**Whole-cell proteome of human HEK293 cells [1-192 of 3076]**

HEK293 is a human embryonic kidney cell line transformed with adenovirus DNA and widely used in laboratories. In this study it served as a cell line in which the mosquito-borne alphavirus o'nyong-nyong virus (ONNV) replicates well. Untreated cells were lysed whole and their proteins measured by label-free mass spectrometry.

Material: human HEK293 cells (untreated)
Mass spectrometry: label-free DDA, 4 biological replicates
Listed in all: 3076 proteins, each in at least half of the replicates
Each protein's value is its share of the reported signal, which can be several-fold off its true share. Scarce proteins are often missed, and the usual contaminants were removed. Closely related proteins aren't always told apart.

| rank | gene name | name | abundance (%) | detected in |
| --- | --- | --- | --- | --- |
| 1 | EEF1A1/EEF1A1P5 | Elongation factor 1-alpha 1 | 2.6 | 4/4 |
| 2 | ACTG1 | Actin, cytoplasmic 2 | 2.4 | 4/4 |
| 3 | HSP90AB1 | Heat shock protein HSP 90-beta | 1.5 | 4/4 |
| 4 | NPM1 | Nucleophosmin | 1.4 | 4/4 |
| 5 | PPIA | Peptidyl-prolyl cis-trans isomerase A | 1.4 | 4/4 |
| 6 | TUBA1B | Tubulin alpha-1B chain | 1.2 | 4/4 |
| 7 | GAPDH | Glyceraldehyde-3-phosphate dehydrogenase | 1.1 | 4/4 |
| 8 | TPI1 | Triosephosphate isomerase | 1 | 4/4 |
| 9 | HSPA8 | Heat shock cognate 71 kDa protein | 0.93 | 4/4 |
| 10 | YWHAE | 14-3-3 protein epsilon | 0.9 | 4/4 |
| 11 | PTMA | Prothymosin alpha | 0.8 | 4/4 |
| 12 | MIF | Macrophage migration inhibitory factor | 0.76 | 4/4 |
| 13 | ENO1 | Alpha-enolase | 0.71 | 4/4 |
| 14 | PRDX1 | Peroxiredoxin-1 | 0.65 | 4/4 |
| 15 | EEF2 | Elongation factor 2 | 0.61 | 4/4 |
| 16 | PKM | Pyruvate kinase PKM | 0.61 | 4/4 |
| 17 | HSPD1 | 60 kDa heat shock protein, mitochondrial | 0.61 | 4/4 |
| 18 | LDHB | L-lactate dehydrogenase B chain | 0.6 | 4/4 |
| 19 | HSPA1B/HSPA1A | Heat shock 70 kDa protein 1B | 0.58 | 4/4 |
| 20 | MDH2 | Malate dehydrogenase, mitochondrial | 0.57 | 4/4 |
| 21 | H2AZ2/H2AZ1 | Histone H2A.V | 0.56 | 4/4 |
| 22 | PGAM1 | Phosphoglycerate mutase 1 | 0.55 | 4/4 |
| 23 | TUBB4B | Tubulin beta-4B chain | 0.54 | 4/4 |
| 24 | CFL1 | Cofilin-1 | 0.52 | 4/4 |
| 25 | CKB | Creatine kinase B-type | 0.52 | 4/4 |
| 26 | CALM3/CALM2/CALM1 | Calmodulin-3 | 0.51 | 4/4 |
| 27 | ALDOA | Fructose-bisphosphate aldolase A | 0.49 | 4/4 |
| 28 | TUBB | Tubulin beta chain | 0.48 | 4/4 |
| 29 | H2AC20/H2AC18 | Histone H2A type 2-C | 0.46 | 4/4 |
| 30 | UBA1 | Ubiquitin-like modifier-activating enzyme 1 | 0.45 | 4/4 |
| 31 | HSP90AA1 | Heat shock protein HSP 90-alpha | 0.45 | 4/4 |
| 32 | H2BC13/H2BC14/H2BC15/… | Histone H2B type 1-L | 0.45 | 4/4 |
| 33 | HNRNPU | Heterogeneous nuclear ribonucleoprotein U | 0.44 | 4/4 |
| 34 | HNRNPK | Heterogeneous nuclear ribonucleoprotein K | 0.43 | 4/4 |
| 35 | CCT2 | T-complex protein 1 subunit beta | 0.43 | 4/4 |
| 36 | TUBB2B | Tubulin beta-2B chain | 0.42 | 4/4 |
| 37 | RPS12 | Small ribosomal subunit protein eS12 | 0.41 | 4/4 |
| 38 | SERBP1 | SERPINE1 mRNA-binding protein 1 | 0.4 | 4/4 |
| 39 | NME2/NME2P1 | Nucleoside diphosphate kinase B | 0.4 | 4/4 |
| 40 | LDHA | L-lactate dehydrogenase A chain | 0.4 | 4/4 |
| 41 | HNRNPM | Heterogeneous nuclear ribonucleoprotein M | 0.39 | 4/4 |
| 42 | RPS7 | Small ribosomal subunit protein eS7 | 0.38 | 4/4 |
| 43 | PFN1 | Profilin-1 | 0.38 | 4/4 |
| 44 | ENO2 | Gamma-enolase | 0.36 | 4/4 |
| 45 | HSPE1 | 10 kDa heat shock protein, mitochondrial | 0.34 | 4/4 |
| 46 | EEF1B2 | Elongation factor 1-beta | 0.34 | 4/4 |
| 47 | SLC25A5 | ADP/ATP translocase 2 | 0.33 | 4/4 |
| 48 | EIF5A/EIF5AL1 | Eukaryotic translation initiation factor 5A-1 | 0.32 | 4/4 |
| 49 | RAN | GTP-binding nuclear protein Ran | 0.31 | 4/4 |
| 50 | RPLP1 | Large ribosomal subunit protein P1 | 0.3 | 3/4 |
| 51 | TUBB8 | Tubulin beta-8 chain | 0.29 | 4/4 |
| 52 | H1-2 | Histone H1.2 | 0.29 | 4/4 |
| 53 | SET/SETSIP | Protein SET | 0.29 | 4/4 |
| 54 | CCT4 | T-complex protein 1 subunit delta | 0.28 | 4/4 |
| 55 | PGK1 | Phosphoglycerate kinase 1 | 0.28 | 4/4 |
| 56 | HNRNPH1 | Heterogeneous nuclear ribonucleoprotein H | 0.27 | 4/4 |
| 57 | EEF1G | Elongation factor 1-gamma | 0.26 | 4/4 |
| 58 | EIF4A1 | Eukaryotic initiation factor 4A-I | 0.26 | 4/4 |
| 59 | RPS4X | Small ribosomal subunit protein eS4, X isoform | 0.26 | 4/4 |
| 60 | HNRNPA1 | Heterogeneous nuclear ribonucleoprotein A1 | 0.25 | 4/4 |
| 61 | RAB1B | Ras-related protein Rab-1B | 0.24 | 4/4 |
| 62 | RPS21 | Small ribosomal subunit protein eS21 | 0.24 | 4/4 |
| 63 | YWHAZ | 14-3-3 protein zeta/delta | 0.24 | 4/4 |
| 64 | TCP1 | T-complex protein 1 subunit alpha | 0.24 | 4/4 |
| 65 | VIM | Vimentin | 0.24 | 4/4 |
| 66 | NACA | Nascent polypeptide-associated complex subunit alpha, muscle-specific form | 0.23 | 4/4 |
| 67 | GSTP1 | Glutathione S-transferase P | 0.23 | 4/4 |
| 68 | RPS17 | Small ribosomal subunit protein eS17 | 0.23 | 4/4 |
| 69 | RPSA/RPSA2 | Small ribosomal subunit protein uS2 | 0.23 | 4/4 |
| 70 | PTBP1 | Polypyrimidine tract-binding protein 1 | 0.22 | 4/4 |
| 71 | RPS3A | Small ribosomal subunit protein eS1 | 0.22 | 4/4 |
| 72 | ARF1/ARF3 | ADP-ribosylation factor 1 | 0.22 | 4/4 |
| 73 | RPS2 | Small ribosomal subunit protein uS5 | 0.22 | 4/4 |
| 74 | GPI | Glucose-6-phosphate isomerase | 0.21 | 4/4 |
| 75 | KPNB1 | Importin subunit beta-1 | 0.21 | 4/4 |
| 76 | ATP5F1B | ATP synthase F(1) complex subunit beta, mitochondrial | 0.2 | 4/4 |
| 77 | CCT5 | T-complex protein 1 subunit epsilon | 0.2 | 4/4 |
| 78 | TXN | Thioredoxin | 0.2 | 4/4 |
| 79 | STIP1 | Stress-induced-phosphoprotein 1 | 0.2 | 4/4 |
| 80 | RPLP2 | Large ribosomal subunit protein P2 | 0.19 | 4/4 |
| 81 | RPS26/RPS26P11 | Small ribosomal subunit protein eS26 | 0.19 | 4/4 |
| 82 | TAGLN2 | Transgelin-2 | 0.19 | 4/4 |
| 83 | RPL23 | Large ribosomal subunit protein uL14 | 0.19 | 4/4 |
| 84 | CALR | Calreticulin | 0.19 | 4/4 |
| 85 | CACYBP | Calcyclin-binding protein | 0.19 | 4/4 |
| 86 | VCP | Transitional endoplasmic reticulum ATPase | 0.19 | 4/4 |
| 87 | RPL4 | Large ribosomal subunit protein uL4 | 0.19 | 4/4 |
| 88 | BTF3 | Transcription factor BTF3 | 0.19 | 4/4 |
| 89 | HNRNPD | Heterogeneous nuclear ribonucleoprotein D0 | 0.18 | 4/4 |
| 90 | RPS5 | Small ribosomal subunit protein uS7 | 0.18 | 4/4 |
| 91 | G3BP1 | Ras GTPase-activating protein-binding protein 1 | 0.18 | 4/4 |
| 92 | RPL7 | Large ribosomal subunit protein uL30 | 0.18 | 4/4 |
| 93 | SUMO2 | Small ubiquitin-related modifier 2 | 0.18 | 3/4 |
| 94 | RPS24 | Small ribosomal subunit protein eS24 | 0.18 | 4/4 |
| 95 | GLO1 | Lactoylglutathione lyase | 0.18 | 4/4 |
| 96 | CCT6A | T-complex protein 1 subunit zeta | 0.17 | 4/4 |
| 97 | RPL18 | Large ribosomal subunit protein eL18 | 0.17 | 4/4 |
| 98 | RPS27A/UBA52/UBB/… | Ubiquitin-ribosomal protein eS31 fusion protein | 0.17 | 4/4 |
| 99 | HSPA4 | Heat shock 70 kDa protein 4 | 0.17 | 4/4 |
| 100 | ATP5F1A | ATP synthase F(1) complex subunit alpha, mitochondrial | 0.17 | 4/4 |
| 101 | RPLP0/RPLP0P6 | Large ribosomal subunit protein uL10 | 0.17 | 4/4 |
| 102 | CCT8 | T-complex protein 1 subunit theta | 0.16 | 4/4 |
| 103 | CCT7 | T-complex protein 1 subunit eta | 0.16 | 4/4 |
| 104 | RANBP1 | Ran-specific GTPase-activating protein | 0.16 | 4/4 |
| 105 | ERH | Enhancer of rudimentary homolog | 0.16 | 4/4 |
| 106 | EEF1D | Elongation factor 1-delta | 0.16 | 4/4 |
| 107 | CANX | Calnexin | 0.16 | 4/4 |
| 108 | PCBP2 | Poly(rC)-binding protein 2 | 0.15 | 4/4 |
| 109 | RPS10 | Small ribosomal subunit protein eS10 | 0.15 | 4/4 |
| 110 | RPL11 | Large ribosomal subunit protein uL5 | 0.15 | 4/4 |
| 111 | H4C1 | Histone H4 | 0.15 | 4/4 |
| 112 | RPL27A | Large ribosomal subunit protein uL15 | 0.15 | 4/4 |
| 113 | PHB1 | Prohibitin 1 | 0.15 | 4/4 |
| 114 | RPS28 | Small ribosomal subunit protein eS28 | 0.15 | 3/4 |
| 115 | PLS3 | Plastin-3 | 0.15 | 4/4 |
| 116 | MATR3 | Matrin-3 | 0.15 | 4/4 |
| 117 | FASN | Fatty acid synthase | 0.15 | 4/4 |
| 118 | DDX39B | Spliceosome RNA helicase DDX39B | 0.14 | 4/4 |
| 119 | RPL13 | Large ribosomal subunit protein eL13 | 0.14 | 4/4 |
| 120 | APRT | Adenine phosphoribosyltransferase | 0.14 | 4/4 |
| 121 | CA2 | Carbonic anhydrase 2 | 0.14 | 4/4 |
| 122 | NPM3 | Nucleoplasmin-3 | 0.14 | 4/4 |
| 123 | RPL31 | Large ribosomal subunit protein eL31 | 0.14 | 4/4 |
| 124 | SFPQ | Splicing factor, proline- and glutamine-rich | 0.14 | 4/4 |
| 125 | RPS6 | Small ribosomal subunit protein eS6 | 0.14 | 4/4 |
| 126 | EIF3M | Eukaryotic translation initiation factor 3 subunit M | 0.14 | 4/4 |
| 127 | PPA1 | Inorganic pyrophosphatase | 0.14 | 4/4 |
| 128 | TUFM | Elongation factor Tu, mitochondrial | 0.14 | 4/4 |
| 129 | ANXA5 | Annexin A5 | 0.14 | 4/4 |
| 130 | RPL22 | Large ribosomal subunit protein eL22 | 0.13 | 4/4 |
| 131 | PARP1 | Poly [ADP-ribose] polymerase 1 | 0.13 | 4/4 |
| 132 | RPS3 | Small ribosomal subunit protein uS3 | 0.13 | 4/4 |
| 133 | RPL21 | Large ribosomal subunit protein eL21 | 0.13 | 4/4 |
| 134 | RPL24 | Large ribosomal subunit protein eL24 | 0.13 | 4/4 |
| 135 | BANF1 | Barrier-to-autointegration factor | 0.13 | 4/4 |
| 136 | SSB | Lupus La protein | 0.13 | 4/4 |
| 137 | RPS9 | Small ribosomal subunit protein uS4 | 0.13 | 4/4 |
| 138 | HSP90B1 | Endoplasmin | 0.13 | 4/4 |
| 139 | PRDX3 | Thioredoxin-dependent peroxide reductase, mitochondrial | 0.13 | 4/4 |
| 140 | HSPA5 | Endoplasmic reticulum chaperone BiP | 0.13 | 4/4 |
| 141 | P4HB | Protein disulfide-isomerase | 0.13 | 4/4 |
| 142 | PEBP1 | Phosphatidylethanolamine-binding protein 1 | 0.13 | 4/4 |
| 143 | NAP1L1 | Nucleosome assembly protein 1-like 1 | 0.13 | 4/4 |
| 144 | PRDX6 | Peroxiredoxin-6 | 0.13 | 4/4 |
| 145 | HSPA9 | Stress-70 protein, mitochondrial | 0.13 | 4/4 |
| 146 | RPL9 | Large ribosomal subunit protein uL6 | 0.13 | 4/4 |
| 147 | PHGDH | D-3-phosphoglycerate dehydrogenase | 0.13 | 4/4 |
| 148 | RPS25 | Small ribosomal subunit protein eS25 | 0.13 | 4/4 |
| 149 | ST13/ST13P4/ST13P5 | Hsc70-interacting protein | 0.13 | 4/4 |
| 150 | PCNA | Proliferating cell nuclear antigen | 0.13 | 4/4 |
| 151 | RACK1 | Small ribosomal subunit protein RACK1 | 0.13 | 4/4 |
| 152 | PDIA6 | Protein disulfide-isomerase A6 | 0.13 | 4/4 |
| 153 | HNRNPA2B1 | Heterogeneous nuclear ribonucleoproteins A2/B1 | 0.13 | 4/4 |
| 154 | RPS15A | Small ribosomal subunit protein uS8 | 0.12 | 4/4 |
| 155 | RPL35 | Large ribosomal subunit protein uL29 | 0.12 | 4/4 |
| 156 | PAICS | Bifunctional phosphoribosylaminoimidazole carboxylase/phosphoribosylaminoimidazole succinocarboxamide synthetase | 0.12 | 4/4 |
| 157 | IPO5 | Importin-5 | 0.12 | 4/4 |
| 158 | HMGB1 | High mobility group protein B1 | 0.12 | 4/4 |
| 159 | XRCC5 | X-ray repair cross-complementing protein 5 | 0.12 | 4/4 |
| 160 | RPL23A | Large ribosomal subunit protein uL23 | 0.12 | 4/4 |
| 161 | RPL13A | Large ribosomal subunit protein uL13 | 0.12 | 4/4 |
| 162 | SLC25A6 | ADP/ATP translocase 3 | 0.12 | 4/4 |
| 163 | RPS15 | Small ribosomal subunit protein uS19 | 0.12 | 3/4 |
| 164 | SSBP1 | Single-stranded DNA-binding protein, mitochondrial | 0.12 | 4/4 |
| 165 | RPS20 | Small ribosomal subunit protein uS10 | 0.11 | 4/4 |
| 166 | YWHAQ | 14-3-3 protein theta | 0.11 | 4/4 |
| 167 | ANP32A | Acidic leucine-rich nuclear phosphoprotein 32 family member A | 0.11 | 4/4 |
| 168 | XRCC6 | X-ray repair cross-complementing protein 6 | 0.11 | 4/4 |
| 169 | NME1 | Nucleoside diphosphate kinase A | 0.11 | 4/4 |
| 170 | RPS23 | Small ribosomal subunit protein uS12 | 0.11 | 4/4 |
| 171 | DDX17 | Probable ATP-dependent RNA helicase DDX17 | 0.11 | 4/4 |
| 172 | TKT | Transketolase | 0.11 | 4/4 |
| 173 | C1QBP | Complement component 1 Q subcomponent-binding protein, mitochondrial | 0.11 | 4/4 |
| 174 | RPS13 | Small ribosomal subunit protein uS15 | 0.11 | 4/4 |
| 175 | PUF60 | Poly(U)-binding-splicing factor PUF60 | 0.11 | 4/4 |
| 176 | ACAT1 | Acetyl-CoA acetyltransferase, mitochondrial | 0.11 | 4/4 |
| 177 | PCBP1 | Poly(rC)-binding protein 1 | 0.11 | 4/4 |
| 178 | ATIC | Bifunctional purine biosynthesis protein ATIC | 0.11 | 4/4 |
| 179 | TUBB6 | Tubulin beta-6 chain | 0.11 | 3/4 |
| 180 | PRDX2 | Peroxiredoxin-2 | 0.11 | 4/4 |
| 181 | COPZ1 | Coatomer subunit zeta-1 | 0.11 | 4/4 |
| 182 | RPL27 | Large ribosomal subunit protein eL27 | 0.1 | 4/4 |
| 183 | SLC25A3 | Solute carrier family 25 member 3 | 0.1 | 4/4 |
| 184 | MDH1 | Malate dehydrogenase, cytoplasmic | 0.1 | 4/4 |
| 185 | RPL17 | Large ribosomal subunit protein uL22 | 0.1 | 4/4 |
| 186 | ARHGDIA | Rho GDP-dissociation inhibitor 1 | 0.1 | 4/4 |
| 187 | RPL3 | Large ribosomal subunit protein uL3 | 0.1 | 4/4 |
| 188 | EIF4H | Eukaryotic translation initiation factor 4H | 0.1 | 4/4 |
| 189 | CCT3 | T-complex protein 1 subunit gamma | 0.1 | 4/4 |
| 190 | SYNCRIP | Heterogeneous nuclear ribonucleoprotein Q | 0.1 | 4/4 |
| 191 | PSMB2 | Proteasome subunit beta type-2 | 0.1 | 4/4 |
| 192 | RPS14 | Small ribosomal subunit protein uS11 | 0.1 | 4/4 |

The most abundant proteins are translation factors, actin and tubulin, chaperones and glycolytic enzymes, as expected for a proliferating cell line. Gamma-enolase (ENO2), creatine kinase B and tubulin beta-2B rank fairly high, which fits the neuronal-like traits often noted in HEK293 cells.